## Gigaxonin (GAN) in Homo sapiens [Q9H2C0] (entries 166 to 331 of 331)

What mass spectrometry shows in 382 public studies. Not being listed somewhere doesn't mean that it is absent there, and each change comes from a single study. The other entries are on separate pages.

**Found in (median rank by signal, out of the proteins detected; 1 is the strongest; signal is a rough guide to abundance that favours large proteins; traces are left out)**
  HFFF2 cells (Homo sapiens with Human betaherpesvirus 5)  rank 4100 of 6800 (1 study)
  temporal cortex  rank 3700 of 5300 (1 study)
  Ramos cells  rank 4200 of 6800 (1 study)
  MAST109 cells  rank 4700 of 8700 (1 study)
  soleus muscle  rank 3800 of 5800 (1 study)
  A549 cells (Homo sapiens with Influenza A virus)  rank 4800 of 8800 (2 studies, 4400 to 5100)
  MV4-11 cells  rank 4300 of 7000 (4 studies, 2200 to 5200)
  HaCaT cells  rank 4700 of 8400 (3 studies, 3000 to 4900)
  A549 cells (Homo sapiens with Human adenovirus C serotype 5)  rank 3800 of 5600 (1 study)
  THP-1 macrophages  rank 3800 of 5600 (1 study)
  MIA PaCa-2 cells  rank 4200 of 6800 (3 studies, 3600 to 4500)
  KM12C cells  rank 4200 of 6800 (1 study)
  SW480 cells  rank 4400 of 7400 (6 studies, 2100 to 5700)
  MDA-MB-231 cells  rank 4700 of 8500 (6 studies, 3900 to 5600)
  induced neurons  rank 4500 of 7600 (3 studies, 3200 to 5100)
  mesenchymal stem cells  rank 4500 of 7500 (1 study)
  liver sinusoidal endothelial cells  rank 4300 of 6800 (1 study)
  BE(2)-C cells  rank 4500 of 7400 (1 study)
  MRC-5 cells  rank 4000 of 5900 (1 study)
  A375 cells  rank 4800 of 8500 (2 studies, 4200 to 5500)
  midbrain organoids  rank 4200 of 6300 (1 study)
  patient-derived tumoroids  rank 4300 of 6600 (1 study)
  A549-ACE2 cells (Homo sapiens with Severe acute respiratory syndrome coronavirus 2)  rank 4200 of 6300 (1 study)
  Huh7 cells (Homo sapiens with SARS coronavirus)  rank 4300 of 6500 (1 study)
  cervical squamous cell carcinoma cells  rank 4200 of 6300 (1 study)
  MRC-5 cells (Homo sapiens with Simian adenovirus Y25 with Severe acute respiratory syndrome coronavirus 2)  rank 4100 of 5900 (1 study)
  iPSC-derived neural cells  rank 4900 of 8300 (1 study)
  NCI-H292 cells  rank 4100 of 6000 (1 study)
  HMC3 cells  rank 4800 of 8100 (2 studies)
  Mast97 cells  rank 5000 of 8700 (1 study)
  fibroblasts (Homo sapiens with human cytomegalovirus)  rank 4400 of 6600 (1 study)
  MEL202 R625G-DEG cells  rank 4800 of 7900 (1 study)
  T-ALL cells  rank 4700 of 7500 (1 study)
  LPS141 cells  rank 4900 of 8200 (1 study)
  choroid plexus organoids  rank 4400 of 6300 (1 study)
  RKO cells  rank 4600 of 7000 (1 study)
  neural progenitor cells  rank 4500 of 6700 (2 studies, 3800 to 5200)
  HT-1080 cells  rank 5200 of 8900 (1 study)
  lentoid bodies  rank 5100 of 8700 (1 study)
  HUVEC  rank 4900 of 7900 (2 studies, 4300 to 5500)
  SK-N-BE(2) cells  rank 4800 of 7600 (1 study)
  HMy2.C1R cells  rank 4900 of 7700 (1 study)
  hippocampal graft (Homo sapiens with Mus musculus)  rank 4900 of 7600 (1 study)
  lung  rank 5500 of 9800 (2 studies, 4800 to 6300)
  A431 cells  rank 5000 of 8000 (2 studies, 4600 to 5500)
  KCNR cells  rank 5300 of 8700 (1 study)
  SK-MEL-147 cells  rank 5100 of 8000 (1 study)
  Merkel cell carcinoma xenograft tumor (Homo sapiens with Mus musculus)  rank 5900 of 11000 (1 study)
  SW1463 cells  rank 5400 of 8600 (1 study)
  MM.1S cells  rank 5300 of 8300 (1 study)
  SaOS-2 cells  rank 4800 of 7000 (1 study)
  iPSC-derived macrophages  rank 5600 of 9100 (1 study)
  SK-MEL-2 cells  rank 5200 of 8000 (1 study)
  OV81.2 cells  rank 5000 of 7200 (1 study)
  PANC-1 cells  rank 5200 of 7800 (1 study)
  SH-SY5Y cells  rank 5800 of 9400 (3 studies, 5800 to 6100)
  iPSC-derived cardiomyocytes  rank 6400 of 11000 (1 study)
  blood outgrowth endothelial cells  rank 5600 of 8300 (1 study)
  Flp-In T-REx 293 cells  rank 5600 of 8300 (1 study)
  NCI-H660 cells  rank 6000 of 9500 (1 study)
  U-87 MG cells  rank 5500 of 7900 (2 studies, 5100 to 5800)
  cardiac endothelial cells  rank 5700 of 8400 (1 study)
  colorectal tumor  rank 6300 of 10000 (1 study)
  KYSE-270 cells  rank 5800 of 8300 (1 study)
  aortic endothelial cells  rank 6000 of 8600 (1 study)
  PSN1 cells  rank 6200 of 8900 (1 study)

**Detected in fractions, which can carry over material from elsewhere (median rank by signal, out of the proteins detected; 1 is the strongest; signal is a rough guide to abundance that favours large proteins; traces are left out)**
  iPSC-derived motor neurons, synaptosomes  rank 940 of 3300 (1 study)

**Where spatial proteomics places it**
  cytosol, including cytoskeleton  HCC827 cells, NCI-H322 cells, U251 cells
  cytosol  iNeurons, A549 cells

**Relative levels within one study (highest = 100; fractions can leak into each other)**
  MCF7 cells 100, HCC1954 cells 62, LCC2 cells 60, HCC1937 cells 53, down to HCC1187 cells 28
  BT-20 cells 100, MCF7 cells 76, HCC1419 cells 68, HCC1143 cells 56, down to MDA-MB-157 cells 28
  induced pluripotent stem cells 100, HT-29 cells 91, RKO cells 39
  embryoid bodies 100, embryonic stem cells 83, foreskin fibroblasts 55
  HCT116 cells 100, U2OS cells 75, HEK293T cells 46, RPE1 cells 29
  SNU-182 cells 100, HuH-1 cells 65, Huh7 cells 61, HepG2 cells 58, down to Hep3B cells 17
  MCF7 cells 100, BLM cells 34, NCI-H2030 cells 30, Jurkat cells 28, down to SK-MEL-2 cells 15
  Panc 10.05 cells 100, HPAC cells 84, MIA PaCa-2 cells 20, AsPC-1 cells 15, down to PANC-1 cells 9
  fractions of neural stem cells: cytosol 100, whole 82, nucleus 31
  K562 cells 100, NOMO-1 cells 47, MOLM-16 cells 40

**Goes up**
  PeS-9 (4 µM, 48 h) vs DMSO vehicle — human 22Rv1 prostate cancer cells — 1.7-fold (n=3)
  CR-1-31-B (10 nM, 36 h) vs DMSO — human A375 melanoma cells — 2.4-fold (n=4)
  CR-1-31-B (10 nM, 36 h) vs DMSO — BRAF-inhibitor-resistant human A375R melanoma cells selected with PLX4032 — 2-fold (n=4)
  EBV infection (2 days) vs uninfected — primary B cells isolated from human peripheral blood and cultured — 1.6-fold (n=3)
  EBV infection (4 days) vs uninfected — primary B cells isolated from human peripheral blood and cultured — 2-fold (n=3)
  EBV infection (7 days) vs uninfected — primary B cells isolated from human peripheral blood and cultured — 2-fold (n=3)
  EBV infection (14 days) vs uninfected — primary B cells isolated from human peripheral blood and cultured — 2-fold (n=3)
  EBV infection (28 days) vs uninfected — primary B cells isolated from human peripheral blood and cultured — 1.9-fold (n=3)
  SARS-CoV-2 infection (24 h) vs mock — human Calu-3 cells — 1.4-fold (n=3)
  day 120 vs day 0 of differentiation — human cerebral organoids derived from stem cells — 1.7-fold (n=4)
  differentiated cells vs stem cells — differentiated epithelial cells of human colon organoids grown in vitro vs stem cells of human colon organoids grown in vitro — 2.1-fold (n=3)
  IKKα knockout vs wild type — human colorectal cancer patient-derived organoid cells — 2.2-fold (n=3)
  cortical organoids (IDMA medium) vs undifferentiated iPSCs — 10-week cortical organoids differentiated from human induced pluripotent stem cells vs human induced pluripotent stem cells (UCLiOO017-A-1 line) — 4.3-fold (n=3)
  cortical organoids (BrainPhys medium) vs undifferentiated iPSCs — 10-week cortical organoids differentiated from human induced pluripotent stem cells vs human induced pluripotent stem cells (UCLiOO017-A-1 line) — 2.5-fold (n=3)
  5 µM FRB44 vs untreated — patient-derived GNS166 glioma stem cells cultured as adherent neural stem cell cultures — 1.7-fold (n=4)
  5 µM FRB56 vs untreated — patient-derived GNS166 glioma stem cells cultured as adherent neural stem cell cultures — 1.8-fold (n=4)
  BRG1 knockout after 8 months vs early time point — human HCT116 colorectal cancer cells — 1.3-fold (n=2)
  hypoxia (1% O2, 1 week) vs normoxia (21% O2) — human HEK293 wild-type cells — 2.5-fold (n=3)
  MG132 vs DMSO in complete medium — human HEK293T cells — 1.9-fold (n=4)
  MG132 vs DMSO in cysteine-free medium — human HEK293T cells — 2-fold (n=4)
  ionizing radiation-induced senescence vs proliferating cells — human hTERT RPE-1 retinal pigment epithelial cells — 1.7-fold (n=4)
  iPSC 201B7 vs parental dermal fibroblasts — human induced pluripotent stem cells 201B7 vs human dermal fibroblasts HDF1388 in culture — 2.6-fold (n=3)
  day 17 of differentiation vs day 0 — human induced pluripotent stem cells differentiated into keratinocytes in culture — 1.7-fold (n=5)
  day 15 of differentiation vs day 0, wild type — human LUHMES cells differentiated towards neurons in culture — 2.1-fold (n=3)
  TGF-β1 vs untreated — human LX-2 hepatic stellate cell line lysates — 1.6-fold (n=6)
  doxycycline-induced expanded PABPN1 (Ala16) vs vehicle — cytosolic fraction of human MB135 myoblasts with inducible PABPN1 Ala16 — 2.7-fold (n=3)
  STARD7 shRNA knockdown vs control shRNA — human MCF7 breast cancer cells — 1.6-fold (n=3)
  palbociclib (7 days) vs DMSO, serum-free medium for the last 24 h — human MDA-MB-231 breast cancer cells — 1.4-fold (n=3)
  doxycycline-induced EWSR1-FLI1 knockdown vs untreated — human MHH-ES-1 Ewing sarcoma cells with doxycycline-inducible EWSR1-FLI1 shRNA — 1.7-fold (n=3)
  5 uM brequinar (7 days) vs DMSO — human PaTu-8902 pancreatic cancer cells — 1.4-fold (n=3)
  doxycycline-induced EWSR1-FLI1 knockdown vs untreated — human RD-ES Ewing sarcoma cells with doxycycline-inducible EWSR1-FLI1 shRNA — 2-fold (n=3)
  day 8 vs day 0 of neuronal induction, 2D culture — human ReNcell neural stem cells differentiated into neurons — 2-fold (n=2)
  day 18 vs day 0 of neuronal induction, 2D culture — human ReNcell neural stem cells differentiated into neurons — 1.8-fold (n=2)
  day 3 vs day 0 of neuronal induction, 3D culture — human ReNcell neural stem cells differentiated into neurons — 1.5-fold (n=2)
  day 8 vs day 0 of neuronal induction, 3D culture — human ReNcell neural stem cells differentiated into neurons — 1.4-fold (n=2)
  10 µM TBBPA vs DMSO (8 days) — in vitro differentiated human SGBS adipocytes — 1.5-fold (n=4)
  10 µM TCBPA vs DMSO (8 days) — in vitro differentiated human SGBS adipocytes — 1.6-fold (n=4)
  hypoxia vs normoxia, both at pH 6.4 — human SW1222 colorectal cancer cells — 1.9-fold (n=3)
  acidic pH 6.4 vs pH 7.4, both in hypoxia — human SW1222 colorectal cancer cells — 2.3-fold (n=3)
  semantic dementia vs non-demented controls — laser-microdissected grey matter of temporal cortex from human post-mortem brain — 1.7-fold (n=22)
  CPSF6 knockdown vs non-silencing control, both at 37 °C — human U-2 OS osteosarcoma cells — 2.1-fold (n=4)
  CPSF6 knockdown vs non-silencing control, both at 32 °C — human U-2 OS osteosarcoma cells — 1.8-fold (n=4)
  CPSF6 knockdown vs non-silencing control, both at 39 °C — human U-2 OS osteosarcoma cells — 2-fold (n=4)

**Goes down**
  22Rv1 prostate cancer cells vs benign RWPE-1 cells, both in MEM — human 22Rv1 prostate cancer cells vs human RWPE-1 benign prostate epithelial cells — 2.5-fold (n=3)
  shRPL3 with RPL3L expression vs parental RPL3-expressing cells, both with doxycycline for 8 days — human AC16 cardiomyocyte cell line cells — 1.7-fold (n=3)
  doxycycline-induced EWSR1-FLI1 knockdown vs untreated — human EW-22 Ewing sarcoma cells with doxycycline-inducible EWSR1-FLI1 shRNA — 1.8-fold (n=3)
  doxycycline-induced EWSR1-FLI1 knockdown vs untreated — human EW-7 Ewing sarcoma cells with doxycycline-inducible EWSR1-FLI1 shRNA — 1.7-fold (n=3)
  TM9SF2 knockdown vs non-targeting shRNA control — human H460 lung cancer cells — 1.6-fold (n=3)
  chronic heat stress 39 °C for 4 days vs 37 °C, Hsp90α knockout — human HEK293T cells — 1.9-fold (n=3)
  DMAG-17 (3 days) vs untreated — proliferative early-passage human IMR90 lung fibroblasts — 1.6-fold (n=3)
  day 4 vs day 0 of neuronal differentiation — H9 human embryonic stem cells differentiating into induced neurons by NGN2 induction — 1.3-fold (n=2)
  day 6 vs day 0 of neuronal differentiation — H9 human embryonic stem cells differentiating into induced neurons by NGN2 induction — 1.4-fold (n=2)
  day 8 vs day 0 of neuronal differentiation — H9 human embryonic stem cells differentiating into induced neurons by NGN2 induction — 1.4-fold (n=2)
  day 10 vs day 0 of neuronal differentiation — H9 human embryonic stem cells differentiating into induced neurons by NGN2 induction — 1.4-fold (n=2); this study has 3 more such comparisons
  lesional vs non-lesional skin of psoriasis patients — laser-microdissected inner epidermis (excluding stratum corneum) of human skin biopsies — 2.4-fold (n=8)
  lesional psoriasis skin vs healthy control skin — laser-microdissected inner epidermis (excluding stratum corneum) of human skin biopsies — 3.7-fold (n=8)
  day 60 vs day 5 of maturation, wild type — human iPSC-derived cardiomyocytes — quantified only in WT day 5 (n=3)
  day 60 vs day 5 of maturation, cTnC D65A mutant — human iPSC-derived cardiomyocytes — quantified only in D65A day 5 (n=3)
  passage 0 vs day 17 of differentiation — human induced pluripotent stem cells differentiated into keratinocytes in culture — 1.9-fold (n=5)
  day 3 of neuronal differentiation vs undifferentiated iPSCs — human KOLF2.1J iPSCs differentiated into neurons in culture — 1.8-fold (n=5)
  day 7 of neuronal differentiation vs undifferentiated iPSCs — human KOLF2.1J iPSCs differentiated into neurons in culture — 1.6-fold (n=5)
  day 13 of differentiation vs day 0 iPSCs — human Ff-I01 iPSCs differentiated into hepatocyte-like cells in 2D culture — 1.6-fold (n=3)
  day 17 of differentiation vs day 0 iPSCs — human Ff-I01 iPSCs differentiated into hepatocyte-like cells in 2D culture — 3-fold (n=2)
  day 21 of differentiation vs day 0 iPSCs — human Ff-I01 iPSCs differentiated into hepatocyte-like cells in 2D culture — 2.1-fold (n=3)
  PUM2 siRNA vs non-targeting siRNA — human KGN granulosa tumor cells — 1.9-fold (n=3)
  LNCaP prostate cancer cells vs benign RWPE-1 cells, both in MEM — human LNCaP prostate cancer cells vs human RWPE-1 benign prostate epithelial cells — 2.7-fold (n=3)
  co-culture with neural progenitor cells vs spheroids alone — human MCF-7 breast cancer cells FACS-sorted from 3D spheroids — 2.1-fold (n=4)
  radioresistant OE33R vs parental radiosensitive OE33P — human OE33 oesophageal adenocarcinoma cells — 1.6-fold (n=4)
  PC3 prostate cancer cells vs benign RWPE-1 cells, both in MEM — human PC3 prostate cancer cells vs human RWPE-1 benign prostate epithelial cells — 3.8-fold (n=3)
  doxycycline-induced EWSR1-FLI1 knockdown vs untreated — human RH-1 Ewing sarcoma cells with doxycycline-inducible EWSR1-FLI1 shRNA — 1.6-fold (n=3)
  reconditioning with whole blood vs decellularized — tissue-engineered human veins — 1.4-fold (n=15)

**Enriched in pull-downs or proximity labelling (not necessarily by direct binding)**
  AGT-Mi-expressing cells vs untransfected cells, anti-AGT pull-down — anti-AGT immunoprecipitates from human HEK293 cells — 3.3-fold (n=3)
  APEX2-ULK1 vs APEX2 alone, both with non-targeting siRNA — APEX2 proximity-labelling streptavidin pull-downs from human HEK293 Flp-In T-REx cells — 3.8-fold (n=3)
  APEX2-ULK1 vs APEX2 alone, both with FIP200 siRNA — APEX2 proximity-labelling streptavidin pull-downs from human HEK293 Flp-In T-REx cells — 3.2-fold (n=3)
  GFP-A151R pull-down vs GFP alone — anti-GFP pull-downs from human HEK293 cells infected with ASFV — quantified only in A151R (n=3)
  PRICKLE3 miniTurboID vs miniTurboID alone — streptavidin pull-downs of biotinylated proteins from human HEK293 T-REx cells expressing miniTurboID-V5 — quantified only in PRICKLE3 bait (n=5)
  APEX2-ULK1 wild type vs APEX2 alone, both tethered to mitochondria — APEX2 proximity-labelling streptavidin pull-downs from human U2OS Flp-In T-REx cells expressing mitochondria-anchored FRB-FIS1 — 3.3-fold (n=3)

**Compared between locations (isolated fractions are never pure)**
  fibroblasts vs iPSCs — Homo sapiens — 1.3-fold lower (n=3)
  foreskin fibroblasts vs H9 embryonic stem cells — Homo sapiens — 1.3-fold lower (n=3)
  foreskin fibroblasts vs HS980 embryonic stem cells — Homo sapiens — 1.5-fold lower (n=3)
  HCT116 vs HCT15 cells, both with BSA vehicle — Homo sapiens — 1.6-fold higher (n=6)
  HepG2 cells vs PH5CH hepatocytes — Homo sapiens — 1.9-fold higher (n=3)
  MCF-7 vs HEK293 cells — Homo sapiens — 6.4-fold higher (n=3)
  nucleus vs whole cell input — human neural stem cells — 2.7-fold lower (n=4)
  nucleus vs cytosol — human neural stem cells — 3.3-fold lower (n=4)
  RKO cells vs iPSCs — Homo sapiens — 2.5-fold lower (n=3)